# Pdia3 Protein disulfide-isomerase A3, Rattus norvegicus

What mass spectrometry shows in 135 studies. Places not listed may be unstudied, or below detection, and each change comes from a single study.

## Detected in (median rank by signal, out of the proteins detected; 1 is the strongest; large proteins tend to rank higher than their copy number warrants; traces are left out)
R28 cells	rank 1 of 4200 (1 study)
spermatocytes	rank 2 of 4300 (1 study)
spermatids	rank 3 of 4200 (1 study)
Sertoli cells	rank 4 of 4400 (1 study)
prostate	rank 7 of 3900 (1 study)
INS-1 cells	rank 15 of 5000 (1 study)
RCS cells	rank 15 of 3400 (1 study)
INS-1 832/13 cells	rank 15 of 3200 (1 study)
INS-1E cells	rank 23 of 6300 (2 studies, 22 to 24)
heart primordium	rank 32 of 7200 (1 study)
primitive heart tube	rank 32 of 7100 (1 study)
cardiac fibroblasts	rank 23 of 2800 (1 study)
glomerulus	rank 35 of 6200 (1 study)
bone marrow mesenchymal stromal cells	rank 42 of 7300 (1 study)
neurointermediate lobe of pituitary	rank 48 of 7400 (2 studies, 41 to 54)
astrocytes	rank 28 of 2200 (2 studies, 23 to 34)
thymus	rank 41 of 3800 (1 study)
testis	rank 38 of 3000 (4 studies, 25 to 43)
cardiomyocyte-neuron co-culture	rank 36 of 2500 (1 study)
submandibular gland	rank 51 of 4700 (1 study)
cultured neuronal cells	rank 61 of 6300 (1 study)
ovary	rank 39 of 2400 (1 study)
cortical neurons	rank 48 of 3300 (2 studies, 33 to 64)
cardiomyocytes	rank 50 of 3500 (4 studies, 30 to 65)
kidney tubules	rank 70 of 5900 (1 study)
liver	rank 54 of 3000 (14 studies, middle half 36 to 62)
C6 cells	rank 32 of 1100 (2 studies, 27 to 38)
skin	rank 33 of 780 (1 study)
oligodendrocyte precursor cells	rank 72 of 3400 (1 study)
atrial cardiomyocytes	rank 85 of 4400 (1 study)
liver microtissues	rank 39 of 880 (1 study)
ependymal cells	rank 46 of 1100 (1 study)
primary hepatocytes	rank 70 of 2200 (1 study)
trigeminal ganglion	rank 100 of 4800 (1 study)
lung	rank 110 of 5100 (3 studies, 90 to 120)
left atrium	rank 120 of 5600 (1 study)
colon	rank 72 of 1800 (1 study)
right atrium	rank 130 of 5700 (1 study)
frontal cortex	rank 130 of 5800 (2 studies, 110 to 160)
NR8383 cells	rank 120 of 3700 (2 studies, 90 to 140)
cochlea	rank 92 of 2000 (1 study)
spleen	rank 110 of 2600 (1 study)
NR8383 macrophages	rank 79 of 1300 (1 study)
blood	rank 85 of 1400 (1 study)
cerebellum molecular layer	rank 170 of 5100 (1 study)
medial amygdala	rank 160 of 4500 (1 study)
medial prefrontal cortex	rank 160 of 4500 (1 study)
visual cortex	rank 110 of 1900 (1 study)
nucleus accumbens	rank 200 of 5900 (2 studies, 150 to 240)
cerebellar white matter	rank 180 of 4900 (1 study)
tendon	rank 39 of 220 (1 study)
spinal cord	rank 190 of 4900 (5 studies, 24 to 540)
kidney	rank 170 of 4000 (6 studies, 130 to 250)
hippocampus	rank 180 of 4200 (10 studies, middle half 160 to 210)
left ventricle	rank 240 of 5400 (1 study)
lateral septum	rank 210 of 3800 (1 study)
brain	rank 200 of 3200 (9 studies, middle half 170 to 260)
PC12 cells	rank 210 of 3600 (3 studies, 91 to 500)
heart ventricle	rank 170 of 2100 (1 study)
neocortex	rank 220 of 3300 (1 study)
right ventricle	rank 220 of 3200 (2 studies)
bronchoalveolar lavage fluid	rank 100 of 470 (1 study)
periodontal ligament	rank 66 of 190 (1 study)
biotube graft	rank 200 of 1600 (1 study)
retina	rank 120 of 520 (2 studies, 78 to 160)
heart left ventricle	rank 340 of 3300 (5 studies, 150 to 500)
heart	rank 270 of 2100 (14 studies, middle half 240 to 350)
spinal dorsal horn	rank 260 of 1700 (1 study)
skeletal muscle	rank 440 of 2600 (2 studies, 360 to 520)
cerebrospinal fluid	rank 330 of 990 (1 study)
muscle	rank 410 of 1400 (1 study)
plantaris muscle	rank 360 of 1100 (1 study)
tibialis anterior muscle	rank 340 of 640 (1 study)
urine	rank 630 of 1900 (1 study)

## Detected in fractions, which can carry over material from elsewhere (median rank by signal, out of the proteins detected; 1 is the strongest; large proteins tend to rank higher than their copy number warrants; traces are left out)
INS-1E cells, membranes	rank 5 of 9300 (1 study)
cardiomyocytes, membranes and myofilaments	rank 6 of 1500 (1 study)
liver, microsomes	rank 54 of 5400 (1 study)
frontal cortex, synaptosomes	rank 74 of 6700 (1 study)
hippocampus, synaptoneurosomes	rank 72 of 3800 (1 study)
spermatids, manchette	rank 54 of 1700 (1 study)
L6 myoblasts, membranes	rank 120 of 6200 (1 study)
cultured neurons, membranes	rank 74 of 2300 (1 study)
neonatal ventricular myocytes, culture medium	rank 39 of 620 (1 study)
PC12 cells, culture medium	rank 73 of 1600 (2 studies, 70 to 76)
INS-1E cells, nucleus	rank 190 of 9300 (1 study)
right ventricle, mitochondria	rank 100 of 2500 (1 study)
prefrontal cortex, synaptosomes	rank 92 of 1800 (1 study)
prefrontal cortex, cytosol	rank 75 of 1200 (2 studies)
spleen, extracellular matrix extract	rank 54 of 480 (1 study)
prefrontal cortex, synaptosol	rank 88 of 850 (1 study)
juxtamedullary renal cortex, depleted of abundant proteins	rank 120 of 1500 (1 study)
precision-cut lung slices, culture medium	rank 49 of 220 (1 study)
prefrontal cortex, non-synaptic mitochondria	rank 110 of 960 (1 study)
outer renal cortex, depleted of abundant proteins	rank 130 of 1500 (1 study)
striatum, membranes	rank 180 of 2400 (1 study)
NR8383 macrophages, culture medium	rank 100 of 540 (1 study)
brain, synaptic vesicles	rank 260 of 2300 (2 studies)
NR8383 cells, culture medium	rank 120 of 450 (1 study)
C6 cells, culture medium	rank 150 of 630 (1 study)
kidney, mitochondria	rank 180 of 810 (1 study)
heart, mitochondria	rank 200 of 790 (1 study)
primary hepatocytes, culture medium	rank 220 of 720 (1 study)
INS-1E cells, cytoplasm	rank 710 of 6800 (1 study)
cultured neuronal cells, culture medium	rank 530 of 2900 (1 study)

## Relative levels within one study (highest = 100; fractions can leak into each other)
liver 100, testis 69, spleen 37, lung 35, down to skeletal muscle 9
testis 100, lung 43, kidney 34, skeletal muscle 14
liver 100, testis 92, kidney 35, brain 22
fractions of INS-1E cells: membranes 100, whole 53, nucleus 19, cytoplasm 3

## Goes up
colon tissue of rats; TNBS-induced ulcerative colitis vs untreated control: 1.6-fold (n=3)
heart tissue of rats; myocardial infarction vs sham operation, 15 days after operation: 2.1-fold (n=3)
heart tissue of rats; 15 days vs day of myocardial infarction, untreated: 1.6-fold (n=3)

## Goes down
rat INS-1E insulinoma cells; thapsigargin 200 nM (24 h) vs untreated: 1.4-fold (n=2)
secreted proteins in the culture medium of rat PC12 cells; VAMP7 knockout vs wild type: 2.9-fold (n=3)

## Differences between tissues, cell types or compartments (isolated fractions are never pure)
Rattus norvegicus; brain vs liver: 4.3-fold lower (n=3)
Rattus norvegicus INS-1E cells; cytoplasm vs total lysate: 21-fold lower (n=3)
Rattus norvegicus INS-1E cells; membrane fraction vs total lysate: 1.5-fold higher (n=3)
Rattus norvegicus INS-1E cells; nucleus vs total lysate: 2.9-fold lower (n=3)
Rattus norvegicus; kidney vs liver: 2.9-fold lower (n=3)
heart tissue of rats; left atrium vs left ventricle: 1.5-fold higher (n=3)
Rattus norvegicus; liver vs brain: 5.8-fold higher (n=8, technical repeats)
Rattus norvegicus; skeletal muscle vs liver, both fresh frozen: 12-fold lower (n=4)
Rattus norvegicus; leg muscle vs kidney: 2.1-fold lower (n=4)
Rattus norvegicus; testis vs kidney: 3.1-fold higher (n=4)